**Protocatechuic acid**

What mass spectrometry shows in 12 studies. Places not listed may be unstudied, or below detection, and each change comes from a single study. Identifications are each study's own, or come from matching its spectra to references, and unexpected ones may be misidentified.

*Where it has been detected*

- blood serum (Homo sapiens)  2 studies
- root (Cynodon transvaalensis with Belonolaimus longicaudatus)  1 study
- colonized wood (Exidia glandulosa with Fagus sylvatica)  1 study
- blood plasma (Homo sapiens)  1 study
- feces (Homo sapiens)  1 study
- rectal tumor (Homo sapiens)  1 study
- urine (Homo sapiens)  1 study
- colonized wood (Mucidula mucida with Fagus sylvatica)  1 study
- feces (Mus musculus)  1 study
- feces (Mus musculus with Limosilactobacillus reuteri)  1 study
- caryopsis (Oryza sativa)  1 study
- urine (Rattus norvegicus)  1 study

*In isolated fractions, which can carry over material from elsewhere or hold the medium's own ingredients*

- reactor water, culture medium (microbial community)  1 study

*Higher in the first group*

- cultivar Kasalath (indica) vs cultivar Nipponbare (japonica) [mature seeds (caryopses) of rice]: 7.3× (n=4)